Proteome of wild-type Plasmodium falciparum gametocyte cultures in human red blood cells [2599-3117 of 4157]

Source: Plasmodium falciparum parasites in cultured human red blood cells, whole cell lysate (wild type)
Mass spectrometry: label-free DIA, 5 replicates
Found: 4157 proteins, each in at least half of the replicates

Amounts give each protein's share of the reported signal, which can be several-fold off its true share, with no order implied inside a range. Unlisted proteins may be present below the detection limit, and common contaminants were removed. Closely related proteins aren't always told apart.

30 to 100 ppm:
CDPK2 (Calcium-dependent protein kinase 2); CERLI1 (Rhoptry surface protein CERLI1); GR (Glutathione reductase); LSM5 (U6 snRNA-associated Sm-like protein LSm5); PES (Pescadillo homolog); PF3D7_0106400 (Pre-rRNA-processing protein TSR2, putative); PF3D7_0109800 (Phenylalanine--tRNA ligase); PF3D7_0110100 (Selenocysteine-specific elongation factor, putative); PF3D7_0111800 (Eukaryotic translation initiation factor 4E, putative); PF3D7_0202100 (Liver stage associated protein 2); PF3D7_0212900 (Arginyl-tRNA--protein transferase).
PF3D7_0214400 (Protein LTV1 homolog); PF3D7_0214900 (Rhoptry neck protein 6); PF3D7_0216300 (Uncharacterized protein); PF3D7_0316200 (Uncharacterized protein); PF3D7_0318600 (Cleavage and polyadenylation specificity factor, putative); PF3D7_0319500 (RNA-binding protein, putative); PF3D7_0322800 (Uncharacterized protein); PF3D7_0323600 (BSD domain-containing protein); PF3D7_0405100 (Protein transport protein Sec24B, putative); PF3D7_0407800 (Protein CINCH); PF3D7_0409800 (Zinc finger protein, putative).
PF3D7_0410400 (Exosome complex component RRP4); PF3D7_0416600 (Prohibitin-like protein PHBL, putative); PF3D7_0417900 (Uncharacterized protein); PF3D7_0420500 (Tyrosine-protein phosphatase domain-containing protein); PF3D7_0502100 (HCNGP-like protein); PF3D7_0505400 (Uncharacterized protein); PF3D7_0507800 (Uncharacterized protein); PF3D7_0508400 (DUF667 domain-containing protein); PF3D7_0508900 (Uncharacterized protein); PF3D7_0509600 (Asparagine--tRNA ligase); PF3D7_0510500 (Topoisomerase I).
PF3D7_0512900 (AKAP-like protein); PF3D7_0519000 (Histone RNA hairpin-binding protein, putative); PF3D7_0523600 (GINS subunit domain-containing protein); PF3D7_0605500 (Cyclin dependent kinase binding protein, putative); PF3D7_0606300 (Uncharacterized protein); PF3D7_0607600 (Spindle assembly abnormal protein 6, putative); PF3D7_0609300 (Uncharacterized protein); PF3D7_0609400 (Mitochondrial cardiolipin synthase, putative); PF3D7_0609700 (Uncharacterized protein); PF3D7_0610100 (Pre-mRNA-splicing factor SLU7); PF3D7_0611100 (Succinate dehydrogenase subunit 3, putative).
PF3D7_0616900 (Uncharacterized protein); PF3D7_0618100 (Uncharacterized protein); PF3D7_0620400 (Merozoite surface protein 10); PF3D7_0624700 (N-acetylglucosaminylphosphatidylinositol deacetylase); PF3D7_0625300 (DNA polymerase 1, putative); PF3D7_0629100 (Nicotinate phosphoribosyltransferase); PF3D7_0705600 (RNA helicase, putative); PF3D7_0706100 (Uncharacterized protein); PF3D7_0708300 (Non-specific serine/threonine protein kinase); PF3D7_0719000 (Uncharacterized protein); PF3D7_0722100 (Protein pelota homolog).
PF3D7_0723500 (Dynactin subunit 5, putative); PF3D7_0726300 (DNA mismatch repair protein PMS1, putative); PF3D7_0726600 (Uncharacterized protein); PF3D7_0727100 (Uncharacterized protein); PF3D7_0727500 (mTERF domain-containing protein, putative); PF3D7_0728900 (RNA-binding protein, putative); PF3D7_0729000 (Signal recognition particle subunit SRP9); PF3D7_0730100 (tRNA pseudouridine synthase D, putative); PF3D7_0802100 (AP2 domain transcription factor, putative); PF3D7_0805700 (Serine/threonine protein kinase, FIKK family); PF3D7_0807000 (YEATS domain-containing protein, putative).
PF3D7_0817900 (High mobility group protein B2); PF3D7_0822400 (Uncharacterized protein); PF3D7_0826300 (SPRY domain, putative); PF3D7_0830700 (Exported protein (Hyp9)); PF3D7_0830800 (Surface-associated interspersed protein 8.2 (SURFIN 8.2)); PF3D7_0831000 (PRESAN domain-containing protein); PF3D7_0906000 (Exoribonuclease II); PF3D7_0909100 (Uncharacterized protein); PF3D7_0910200 (Uncharacterized protein); PF3D7_0910600 (SNARE protein); PF3D7_0912100 (Zinc finger protein, putative).
PF3D7_0914500 (Uncharacterized protein); PF3D7_0914600 (Transcription elongation factor 1 homolog); PF3D7_0921900 (Uncharacterized protein); PF3D7_0927500 (Dynein light chain, putative); PF3D7_0931300 (Uncharacterized protein); PF3D7_0936400 (Ring-exported protein 4); PF3D7_1001100.1 (Acyl-CoA binding protein, isoform 1, ACBP1); PF3D7_1005300 (Uncharacterized protein); PF3D7_1007200 (Rho GTPase-activating protein, putative); PF3D7_1009600 (Protein phosphatase); PF3D7_1010400 (MORN repeat protein, putative).
PF3D7_1013500 (Phosphoinositide phospholipase C); PF3D7_1016000 (Uncharacterized protein); PF3D7_1017600 (ING domain-containing protein); PF3D7_1023300 (Uncharacterized protein); PF3D7_1024400 (Uncharacterized protein); PF3D7_1027100 (U3 small nucleolar ribonucleoprotein protein MPP10, putative); PF3D7_1028300 (rRNA-processing protein EBP2, putative); PF3D7_1038800 (RESA-like protein with PHIST and DnaJ domains); PF3D7_1104300 (Uncharacterized protein); PF3D7_1111700 (Uncharacterized protein); PF3D7_1111900 (Ubiquitinyl hydrolase 1).
PF3D7_1116100 (Serine esterase, putative); PF3D7_1117000 (Major facilitator superfamily domain-containing protein); PF3D7_1118000 (Uncharacterized protein); PF3D7_1122500 (Uncharacterized protein); PF3D7_1128400 (Bifunctional farnesyl/geranylgeranyl diphosphate synthase); PF3D7_1137600 (Uncharacterized protein); PF3D7_1137900 (Uncharacterized protein); PF3D7_1138600 (Beta-catenin-like protein 1, putative); PF3D7_1138700 (Uncharacterized protein); PF3D7_1141500 (Uncharacterized protein); PF3D7_1144400 (Uncharacterized protein).
PF3D7_1201500 (GPN-loop GTPase 1); PF3D7_1202100.1 (SRAP domain-containing protein, putative); PF3D7_1203200 (Signal recognition particle subunit SRP14); PF3D7_1206000 (Shewanella-like protein phosphatase 2); PF3D7_1207100 (Small subunit rRNA processing factor, putative); PF3D7_1208500 (Uncharacterized protein); PF3D7_1210700 (Uncharacterized protein); PF3D7_1218000 (Thrombospondin-related apical membrane protein); PF3D7_1229000 (Uncharacterized protein); PF3D7_1232600 (Uncharacterized protein); PF3D7_1236200 (Vacuolar import/degradation Vid27 C-terminal domain-containing protein).
PF3D7_1237000 (SUMO-activating enzyme subunit); PF3D7_1243100 (Zinc finger protein, putative); PF3D7_1249500 (Protein CutA, putative); PF3D7_1251600 (Uncharacterized protein); PF3D7_1304000 (Condensin complex subunit 2); PF3D7_1304400 (PUB domain-containing protein, putative); PF3D7_1314100 (Uncharacterized protein); PF3D7_1314900 (General transcription factor IIH subunit); PF3D7_1321100 (Protein kinase domain-containing protein); PF3D7_1323600 (Uncharacterized protein); PF3D7_1323900 (Protein BCP1, putative).
PF3D7_1324800 (Dihydrofolate synthase/folylpolyglutamate synthase); PF3D7_1325400 (Malaria antigen); PF3D7_1328600 (Uncharacterized protein); PF3D7_1329000 (DNA-directed RNA polymerase subunit); PF3D7_1329500 (Uncharacterized protein); PF3D7_1333800 (Voldacs domain-containing protein, putative); PF3D7_1334000 (RING zinc finger protein, putative); PF3D7_1335600 (WD repeat-containing protein); PF3D7_1336000 (Uncharacterized protein); PF3D7_1337300 (Exoribonuclease, putative); PF3D7_1351700 (Inner membrane complex protein 1f, putative).
PF3D7_1353500 (RNA polymerase II transcription factor B subunit 4, putative); PF3D7_1354600 (60S ribosomal protein L7-2, putative); PF3D7_1355500 (Protein-serine/threonine phosphatase); PF3D7_1362400 (Calpain); PF3D7_1363400 (Polyubiquitin binding protein, putative); PF3D7_1364400 (Uncharacterized protein); PF3D7_1366400 (Rhoptry protein RHOP148); PF3D7_1367500 (NADH-cytochrome b5 reductase, putative); PF3D7_1368700 (Mitochondrial carrier protein, putative); PF3D7_1369600 (Uncharacterized protein); PF3D7_1372400 (Acyl-CoA synthetase).
PF3D7_1405000 (Uncharacterized protein); PF3D7_1410900 (Ribosome maturation protein SBDS, putative); PF3D7_1411000.1 (Uncharacterized protein); PF3D7_1411300 (DnaJ protein, putative); PF3D7_1412200 (MORN repeat protein); PF3D7_1412600 (Deoxyhypusine synthase); PF3D7_1418900 (ATP-dependent RNA helicase DBP4, putative); PF3D7_1420200 (Myosin-specific chaperone UNC, putative); PF3D7_1420600 (Pantothenate kinase 1, putative); PF3D7_1422600 (Uncharacterized protein); PF3D7_1423500 (Uncharacterized protein).
PF3D7_1425900 (DUF383 domain-containing protein); PF3D7_1426400 (MORN repeat-containing protein 5); PF3D7_1428800.2 (Transcription initiation TFIID-like, putative); PF3D7_1430400 (Autophagy protein 5); PF3D7_1430700 (Glutamate dehydrogenase); PF3D7_1437400 (Pantothenate kinase 2, putative); PF3D7_1439200 (Uncharacterized protein); PF3D7_1441100 (KS1 protein); PF3D7_1443800 (Pre-mRNA-splicing factor CWC24, putative); PF3D7_1446100 (Uncharacterized protein); PF3D7_1448200 (Condensin-2 complex subunit G2, putative).
PF3D7_1450000 (Serine/threonine protein kinase, putative); PF3D7_1453300 (Yos1-like protein, putative); PF3D7_1453400 (Gamma-tubulin complex component, putative); PF3D7_1455000 (Protein phosphatase PPM3, putative); PF3D7_1457700 (Large ribosomal subunit nuclear export factor, putative); PF3D7_1458400 (Aminodeoxychorismate lyase); PF3D7_1458800 (DNA-directed RNA polymerase III subunit RPC5, putative); PF3D7_1462100 (Uncharacterized protein); PF3D7_1462400 (Uncharacterized protein); PF3D7_1464000 (YL1 nuclear protein, putative); PF3D7_1465300 (Ribonuclease Z, putative).
PF3D7_1473500 (Uncharacterized protein); PF3D7_1474300 (DNA repair metallo-beta-lactamase protein, putative); PF3D7_1477400 (PRESAN domain-containing protein).

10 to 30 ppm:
CAM (Calmodulin); eIK1 (Eukaryotic translation initiation factor 2-alpha kinase 1); GAK (GTP:AMP phosphotransferase); IscA1 (Iron-sulfur assembly protein IscA1); K2 (Potassium channel K2); PF07_0086 (Uncharacterized membrane protein); PF08_0048 (Probable ATP-dependent helicase PF08_0048); PF13_0326 (Cofilin/actin-depolymerizing factor homolog 2); PF3D7_0103500 (Uncharacterized protein); PF3D7_0104100 (Putative iron transporter); PF3D7_0106000 (BRCT domain-containing protein); PF3D7_0108100 (Uncharacterized protein); PF3D7_0110200 (Sulfhydryl oxidase); PF3D7_0113700 (Heat shock protein 40, type II); PF3D7_0203700 (Protein MAK16, putative); PF3D7_0209200 (Exosome complex component MTR3, putative); PF3D7_0215100 (RING zinc finger protein, putative); PF3D7_0215400 (Uncharacterized protein); PF3D7_0217700 (E2F-associated phosphoprotein, putative); PF3D7_0218400 (ATP-dependent RNA helicase DDX47, putative); PF3D7_0219700 (PRESAN domain-containing protein); PF3D7_0220800 (Cytoadherence linked asexual protein 2); PF3D7_0300900 (Stevor-like); PF3D7_0301300 (Epoxide hydrolase 1); PF3D7_0304100 (Inner membrane complex protein 1e, putative); PF3D7_0304500 (1-cys-glutaredoxin-like protein-1).
PF3D7_0306200 (Activator of Hsp90 ATPase); PF3D7_0308100 (Zinc finger protein, putative); PF3D7_0308300 (Uncharacterized protein); PF3D7_0308700 (Uncharacterized protein); PF3D7_0312000 (HTH cro/C1-type domain-containing protein); PF3D7_0312200 (Tetratricopeptide repeat protein, putative); PF3D7_0313100 (Ubiquitin-protein ligase, putative); PF3D7_0314400 (Serine/threonine-protein phosphatase); PF3D7_0315200 (Circumsporozoite- and TRAP-related protein); PF3D7_0315300 (Uncharacterized protein); PF3D7_0317800 (26S proteasome non-ATPase regulatory subunit 9, putative); PF3D7_0321300 (Uncharacterized protein); PF3D7_0321400 (Protein kinase, putative); PF3D7_0321500 (Peptidase, putative); PF3D7_0404200 (Uncharacterized protein); PF3D7_0404600 (Uncharacterized protein); PF3D7_0405500 (Uncharacterized protein); PF3D7_0407700 (Uncharacterized protein); PF3D7_0407900 (AAA family ATPase, putative); PF3D7_0409900 (Actin-like protein, putative); PF3D7_0413800 (50S ribosomal protein L10, putative); PF3D7_0415200 (Uncharacterized protein); PF3D7_0416900 (Uncharacterized protein); PF3D7_0417500.1 (Memo-like protein); PF3D7_0418700 (RNA-binding protein NOB1, putative); PF3D7_0419700 (Apical merozoite protein).
PF3D7_0419900 (Phosphatidylinositol 4-kinase, putative); PF3D7_0420200 (Holo-[acyl-carrier-protein] synthase, putative); PF3D7_0421700 (Uncharacterized protein); PF3D7_0424200 (Reticulocyte binding protein homologue 4); PF3D7_0501900 (Trafficking protein particle complex subunit 13 N-terminal domain-containing protein); PF3D7_0505600 (BCNT-C domain-containing protein); PF3D7_0506000 (Uncharacterized protein); PF3D7_0506100 (60S ribosomal subunit protein L24, putative); PF3D7_0506800 (Transcription factor 25, putative); PF3D7_0510100 (KHDC4/BBP-like KH-domain type I domain-containing protein); PF3D7_0511100 (Uncharacterized protein); PF3D7_0512700 (Orotate phosphoribosyltransferase); PF3D7_0521200 (Uncharacterized protein); PF3D7_0525200 (Structural maintenance of chromosomes protein 6, putative); PF3D7_0525300 (Uncharacterized protein); PF3D7_0527600 (DNA polymerase delta subunit 3); PF3D7_0528500 (F-actin-capping protein subunit alpha); PF3D7_0529800 (Uncharacterized protein); PF3D7_0531200 (Ribosomal protein S16, mitochondrial, putative); PF3D7_0602200 (MYND-type zinc finger protein, putative); PF3D7_0605000 (50S ribosomal protein L24, putative); PF3D7_0606000 (Uncharacterized protein); PF3D7_0607100 (MYND-type zinc finger protein, putative); PF3D7_0613800 (AP2 domain transcription factor, putative); PF3D7_0615100 (Enoyl-acyl carrier reductase); PF3D7_0615800 (Conserved oligomeric Golgi complex subunit 4, putative).
PF3D7_0617600 (Stevor); PF3D7_0620700 (DnaJ protein, putative); PF3D7_0622300 (Vacuolar transporter chaperone, putative); PF3D7_0622500 (16S rRNA (uracil(1498)-N(3))-methyltransferase); PF3D7_0623900 (Ribonuclease); PF3D7_0626200 (Uncharacterized protein); PF3D7_0626900 (Mitochondrial ribosomal protein L46, putative); PF3D7_0627200 (Myosin light chain, putative); PF3D7_0629600 (RNA-binding protein, putative); PF3D7_0629900 (Sec14-like cytosolic factor or phosphatidylinositol/phosphatidylcholine transfer protein, putative); PF3D7_0703700 (Uncharacterized protein); PF3D7_0704800 (Protein phosphatase PPM12, putative); PF3D7_0705900 (ATP synthase subunit C, putative); PF3D7_0707800 (RAP protein, putative); PF3D7_0709900 (Uncharacterized protein); PF3D7_0710300 (Phosphatidate cytidylyltransferase); PF3D7_0711100 (Uncharacterized protein); PF3D7_0714400 (Calmodulin, putative); PF3D7_0715300 (Calcium/calmodulin-dependent protein kinase, putative); PF3D7_0717200 (Uncharacterized protein); PF3D7_0720200 (P53 and DNA damage-regulated protein 1); PF3D7_0721400 (Rhoptry protein, putative); PF3D7_0721800 (Uncharacterized protein); PF3D7_0723200 (DUF8019 domain-containing protein); PF3D7_0723300 (Uncharacterized protein); PF3D7_0725000 (Exonuclease 1).
PF3D7_0727900 (3'-5' exonuclease domain-containing protein); PF3D7_0728200 (Actin-like protein, putative); PF3D7_0729600.1 (COX assembly mitochondrial protein); PF3D7_0801500 (Nucleolar protein 10, putative); PF3D7_0803300 (Mitogen-activated protein kinase organizer 1, putative); PF3D7_0803600.1 (GRAM domain-containing protein); PF3D7_0805600 (PAP2-like protein, putative); PF3D7_0810000 (Acyl-CoA binding protein, putative); PF3D7_0811500 (Histone-arginine methyltransferase CARM1, putative); PF3D7_0811900 (RNA-binding protein, putative); PF3D7_0812000 (Uncharacterized protein); PF3D7_0812200 (Trypsin-like serine protease, putative); PF3D7_0813100 (Uncharacterized protein); PF3D7_0815100 (Heptatricopeptide repeat and RAP domain-containing protein, putative); PF3D7_0815500 (Uncharacterized protein); PF3D7_0817200 (Uncharacterized protein); PF3D7_0820900 (Uncharacterized protein); PF3D7_0821900 (Uncharacterized protein); PF3D7_0824000 (Uncharacterized protein); PF3D7_0826600 (SNARE protein, putative); PF3D7_0828000 (RHOMBOID-like protein); PF3D7_0828400 (Mitochondrial inner membrane protein OXA1, putative); PF3D7_0828900 (Uncharacterized protein); PF3D7_0902500 (Serine/threonine protein kinase, FIKK family); PF3D7_0903800 (LCCL domain-containing protein); PF3D7_0904000 (GTPase-activating protein, putative).
PF3D7_0905200 (Putative mitoferrin); PF3D7_0910700 (Actin-like protein, putative); PF3D7_0913000 (DUF2423 domain-containing protein); PF3D7_0914100 (Uncharacterized protein); PF3D7_0915100 (SUMO-conjugating enzyme UBC9); PF3D7_0917200 (Uncharacterized protein); PF3D7_0919700 (Pyridoxal phosphate homeostasis protein); PF3D7_0919900 (Regulator of chromosome condensation-PP1-interacting protein); PF3D7_0920400 (Uncharacterized protein); PF3D7_0923700 (Uncharacterized protein); PF3D7_0924500 (Uncharacterized protein); PF3D7_0925200 (Ribosomal RNA-processing protein 8); PF3D7_0925300 (Proline--tRNA ligase, putative); PF3D7_0926000 (Protein kinase, putative); PF3D7_0926300 (Protein kinase, putative); PF3D7_0927600 (RNA-binding protein, putative); PF3D7_0928600 (Uncharacterized protein); PF3D7_0928700 (Uncharacterized protein); PF3D7_0928900 (Guanylate kinase); PF3D7_0929100 (Uncharacterized protein); PF3D7_0930900 (NifU-like protein, putative); PF3D7_0931600 (Cilia- and flagella-associated protein 299); PF3D7_0933200 (Calcyclin-binding protein, putative); PF3D7_0933900 (Fip1 domain-containing protein); PF3D7_0934200 (Uncharacterized protein); PF3D7_0937100 (Uncharacterized protein).
PF3D7_1001400 (Exported lipase 1); PF3D7_1002000 (Uncharacterized protein); PF3D7_1002500 (thiol oxidase); PF3D7_1003000 (Uncharacterized protein); PF3D7_1004700 (Uncharacterized protein); PF3D7_1005100 (U3 small nucleolar RNA-associated protein 25, putative); PF3D7_1006500 (Uncharacterized protein); PF3D7_1008000 (Histone deacetylase 2); PF3D7_1011300 (Protein ARV1, putative); PF3D7_1013000 (Zinc finger protein, putative); PF3D7_1013200 (Uncharacterized protein); PF3D7_1013700 (Thioredoxin domain-containing protein); PF3D7_1013900 (Translation initiation factor eIF-2B subunit delta, putative); PF3D7_1016400 (Serine/threonine protein kinase, FIKK family); PF3D7_1019300 (Zinc finger protein, putative); PF3D7_1020600 (Uncharacterized protein); PF3D7_1021100 (Uncharacterized protein); PF3D7_1021800 (Schizont egress antigen-1); PF3D7_1022000 (RNA-binding protein, putative); PF3D7_1022100 (Methyltransferase, putative); PF3D7_1028600 (Uncharacterized protein); PF3D7_1031300 (SAE2 domain-containing protein); PF3D7_1031400.1 (OTU-like cysteine protease); PF3D7_1032000 (Ribosome maturation factor RimM, putative); PF3D7_1032200 (Uncharacterized protein); PF3D7_1032300 (Uncharacterized protein).
PF3D7_1037800 (Dynein intermediate chain, putative); PF3D7_1105500 (Centrin-4); PF3D7_1107400 (DNA repair protein RAD51 homolog); PF3D7_1109200 (Dynein regulatory complex protein 10); PF3D7_1110600 (Mitochondrial ribosomal protein L11, putative); PF3D7_1111600 (Endonuclease/exonuclease/phosphatase family protein, putative); PF3D7_1112700 (Uncharacterized protein); PF3D7_1114400 (RAP protein, putative); PF3D7_1117800 (DNA mismatch repair protein MLH); PF3D7_1120500 (tRNA nucleotidyltransferase, putative); PF3D7_1123800 (Structural maintenance of chromosomes protein 5); PF3D7_1125800 (Kelch domain-containing protein, putative); PF3D7_1130600 (tRNA:m(4)X modification enzyme TRM13); PF3D7_1132700 (50S ribosomal protein L2, putative); PF3D7_1133100 (Uncharacterized protein); PF3D7_1134700 (DNA-directed RNA polymerase subunit beta); PF3D7_1134900 (Uncharacterized protein); PF3D7_1136000 (Uncharacterized protein); PF3D7_1143800 (Oocyst capsule protein Cap93, putative); PF3D7_1146000 (Ribosome assembly protein 4, putative); PF3D7_1147100 (Dynein light chain, putative); PF3D7_1201200 (PRESAN domain-containing protein); PF3D7_1206500 (Tat binding protein 1(TBP-1)-interacting protein, putative); PF3D7_1207700 (Blood stage antigen 41-3); PF3D7_1211600 (Lysine-specific histone demethylase 1, putative); PF3D7_1213500 (Integral membrane protein GPR180, putative).
PF3D7_1216100 (Uncharacterized protein); PF3D7_1218900 (WD repeat-containing protein, putative); PF3D7_1220100 (Pre-mRNA-processing factor 17, putative); PF3D7_1224400 (WD repeat-containing protein, putative); PF3D7_1225000 (Uncharacterized protein); PF3D7_1225500 (Small subunit rRNA processing factor, putative); PF3D7_1226700 (U3 small nucleolar RNA-interacting protein 2, putative); PF3D7_1227300 (Uncharacterized protein); PF3D7_1230500 (WD repeat-containing protein, putative); PF3D7_1233000 (Elongation factor G, mitochondrial); PF3D7_1238200 (ADF-H domain-containing protein); PF3D7_1239200 (AP2 domain transcription factor, putative); PF3D7_1239800 (Uncharacterized protein); PF3D7_1241100 (Polyadenylation factor subunit 2, putative); PF3D7_1241600 (Mitochondrial carrier protein, putative); PF3D7_1245400 (50S ribosomal protein L3, mitochondrial, putative); PF3D7_1245800 (Epsin-like protein, putative); PF3D7_1246600 (Pre-mRNA-splicing factor CWC26, putative); PF3D7_1247300 (GPI mannosyltransferase 2); PF3D7_1247500 (Serine/threonine protein kinase, putative); PF3D7_1250900 (Uncharacterized protein); PF3D7_1251800 (Uncharacterized protein); PF3D7_1301900 (Uncharacterized protein); PF3D7_1307200 (DnaJ protein, putative); PF3D7_1307300 (ATP-dependent RNA helicase DBP6, putative); PF3D7_1315300 (Uncharacterized protein).
PF3D7_1317700 (Uncharacterized protein); PF3D7_1318900 (Uncharacterized protein); PF3D7_1319700 (Protein phosphatase PP2A regulatory subunit A, putative); PF3D7_1320200 (TBC domain protein, putative); PF3D7_1320400 (Type I signal peptidase); PF3D7_1321300 (Uncharacterized protein); PF3D7_1324100 (Uncharacterized protein); PF3D7_1325600 (Mitochondrial fission 1 protein); PF3D7_1326600 (Uncharacterized protein); PF3D7_1327400 (Uncharacterized protein); PF3D7_1331100 (DNA polymerase theta, putative); PF3D7_1335500 (DNA replication complex GINS protein, putative); PF3D7_1335800 (Uncharacterized protein); PF3D7_1336900 (Tryptophanyl-tRNA synthetase); PF3D7_1340100 (Exosome complex component RRP42, putative); PF3D7_1341600 (Mannosyltransferase); PF3D7_1342200 (Uncharacterized protein); PF3D7_1346200 (Nuclear import protein MOG1, putative); PF3D7_1347100 (DNA topoisomerase); PF3D7_1348600 (Uncharacterized protein); PF3D7_1348900 (Uncharacterized protein); PF3D7_1349000 (Uncharacterized protein); PF3D7_1350500 (OTU domain-containing protein); PF3D7_1351100 (Uncharacterized protein); PF3D7_1352000 (GTP-binding protein, putative); PF3D7_1352200 (U3 small nucleolar RNA-associated protein 15, putative).
PF3D7_1355900 (RWD domain-containing protein, putative); PF3D7_1356100 (Uncharacterized protein); PF3D7_1356700 (DnaJ protein, putative); PF3D7_1358300 (Rhomboid protease ROM7, putative); PF3D7_1358500 (Zinc finger protein, putative); PF3D7_1358900 (GTP-binding protein, putative); PF3D7_1359700 (Uncharacterized protein); PF3D7_1363500 (CCR4 domain-containing protein 2, putative); PF3D7_1365000 (Nuclear speckle splicing regulatory protein 1 N-terminal domain-containing protein); PF3D7_1367300 (Uncharacterized protein); PF3D7_1367600 (Ribosome biogenesis protein MRT4, putative); PF3D7_1368400 (Ribosomal protein L1, putative); PF3D7_1402400 (Zinc finger protein, putative); PF3D7_1402500 (Ribosomal protein S27a, putative); PF3D7_1403600 (Selenoprotein); PF3D7_1404100 (Cytochrome c, putative); PF3D7_1404500 (rRNA biogenesis protein RRP5, putative); PF3D7_1405500 (COBW domain-containing protein 1, putative); PF3D7_1406000 (RNA-binding protein 8A, putative); PF3D7_1407500 (Multifunctional methyltransferase subunit TRM112, putative); PF3D7_1410200 (CTP synthase); PF3D7_1414700 (Ubiquitin carboxyl-terminal hydrolase, putative); PF3D7_1415000 (Uracil-DNA glycosylase); PF3D7_1417100 (HRDC domain-containing protein); PF3D7_1417700 (DEK-C domain-containing protein); PF3D7_1420300 (DNL-type zinc finger protein).
PF3D7_1420800 (Dynein light chain, putative); PF3D7_1425300 (Uncharacterized protein); PF3D7_1425500 (RIIa domain-containing protein); PF3D7_1427500 (DNA mismatch repair protein MSH2, putative); PF3D7_1428100 (WW domain-binding protein 11, putative); PF3D7_1430100 (Serine/threonine-protein phosphatase 2A activator); PF3D7_1430300 (Acid phosphatase, putative); PF3D7_1431500 (Mitogen-activated protein kinase); PF3D7_1432000 (Syntaxin, Qa-SNARE family); PF3D7_1434000 (CCR4-associated factor 16, putative); PF3D7_1435100 (Ribonuclease H2 subunit B, putative); PF3D7_1436000 (Glucose-6-phosphate isomerase); PF3D7_1436100 (Potassium channel domain-containing protein); PF3D7_1440100 (Rad21_Rec8_N domain-containing protein); PF3D7_1442400 (Uncharacterized protein); PF3D7_1443200 (Heptatricopeptide repeat-containing protein, putative); PF3D7_1443400 (WD repeat-containing protein); PF3D7_1443600 (Gamma-tubulin complex component, putative); PF3D7_1449600 (Uncharacterized protein); PF3D7_1450800 (Uncharacterized protein); PF3D7_1450900 (Acetyl-CoA acetyltransferase, putative); PF3D7_1461100 (Uncharacterized protein); PF3D7_1462200 (Uncharacterized protein); PF3D7_1462900 (ATPase_AAA_core domain-containing protein); PF3D7_1464300 (Uncharacterized protein); PF3D7_1465100 (Conserved oligomeric Golgi complex subunit 6).
PF3D7_1467500 (DNA/RNA-binding protein KIN17, putative); PF3D7_1469900 (Protein MGET); PF3D7_1470300 (Uncharacterized protein); PF3D7_1475600 (Bromodomain protein, putative); PF3D7_1477200 (Uncharacterized protein); PFC0225c (Elongation factor Ts, mitochondrial); PFF1365c (Putative E3 ubiquitin-protein ligase protein PFF1365c); pTKL (Inactive protein tyrosine kinase pTKL); RH1 (Reticulocyte-binding protein homolog 1); RH5 (Reticulocyte-binding protein homolog 5); SETVS (Variant-silencing SET domain-containing protein); Sir2B (NAD-dependent protein deacetylase Sir2B); SufC (Iron-sulfur cluster assembly protein SufC); SufD (Iron-sulfur cluster assembly protein SufD); tufA (Elongation factor Tu, apicoplast); UCHL3 (Ubiquitin carboxyl-terminal hydrolase UCHL3); VPS60 (Putative vacuolar protein sorting-associated protein 60).